Title: Pseudomonas phage phiKZ Q8SDC4 PHIKZ038

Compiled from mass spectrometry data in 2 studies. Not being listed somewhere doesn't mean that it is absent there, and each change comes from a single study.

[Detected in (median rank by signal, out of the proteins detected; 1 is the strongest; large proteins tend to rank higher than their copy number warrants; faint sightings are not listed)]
* cultured cells (Pseudomonas aeruginosa with Pseudomonas phage phiKZ)  #320 of 3000 (2 studies, 100 to 540)

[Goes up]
* Pseudomonas aeruginosa cells grown in culture; phiKZ infection (5 min) vs uninfected, without Juk: 10-fold (n=3)

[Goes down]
* Pseudomonas aeruginosa cells grown in culture; Juk-expressing vs Juk-lacking cells, both infected with phiKZ for 5 min: 6.4-fold (n=3)